PP_0971 SnoaL-like domain-containing protein, Pseudomonas putida

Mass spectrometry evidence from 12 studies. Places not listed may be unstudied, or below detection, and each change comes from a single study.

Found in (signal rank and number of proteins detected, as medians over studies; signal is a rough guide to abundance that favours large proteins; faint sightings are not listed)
- cultured cells | no. 1100 of 2100 (12 studies, middle half 990 to 1300)

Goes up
- Pseudomonas putida KT2440 cells in early exponential growth | 0.2 mM NaF vs no NaF in crcB deletion | 1.6× (n=3)

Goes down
- Pseudomonas putida KT2440 CRISPRi strains engineered for isoprenol production | CRISPRi PP_0812+PP_0813+PP_4189 vs control strain | 2.7× (n=3)